**Danio rerio Acyl-CoA synthetase family member 3 (ACSF3)**

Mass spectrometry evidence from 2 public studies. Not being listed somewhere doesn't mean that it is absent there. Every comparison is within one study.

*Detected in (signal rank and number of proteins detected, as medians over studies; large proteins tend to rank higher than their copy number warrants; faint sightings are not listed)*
- ventricle [no. 2100 of 5000 (1 study)]
- PAC2 cells [no. 2400 of 6400 (1 study)]
- atrium [no. 2500 of 5300 (1 study)]